## H671_8g19416 – Serine-threonine kinase receptor-associated protein, Cricetulus griseus [G3H9Z4]

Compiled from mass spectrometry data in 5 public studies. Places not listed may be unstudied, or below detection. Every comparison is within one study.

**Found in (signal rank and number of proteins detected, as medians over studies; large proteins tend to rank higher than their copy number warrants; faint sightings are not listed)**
- CHO-K1GS cells	#370 of 4700 (1 study)
- CHO-K1 cells	#410 of 4400 (3 studies, 160 to 630)
- V79 cells	#380 of 2200 (1 study)

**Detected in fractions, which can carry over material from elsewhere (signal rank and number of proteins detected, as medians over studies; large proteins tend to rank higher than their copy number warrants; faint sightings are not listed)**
- CHO cells, subcellular fractions pooled	#720 of 4600 (1 study)